## LOC100808704 – ATP-dependent (S)-NAD(P)H-hydrate dehydratase in Glycine max

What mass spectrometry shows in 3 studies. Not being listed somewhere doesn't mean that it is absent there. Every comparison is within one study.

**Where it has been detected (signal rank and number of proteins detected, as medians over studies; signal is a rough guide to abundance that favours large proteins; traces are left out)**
- miso (microbial community with Glycine max) | no. 720 of 1200 (1 study)
- alternative protein food | no. 1800 of 4300 (1 study)
- leaf | no. 3300 of 7200 (1 study)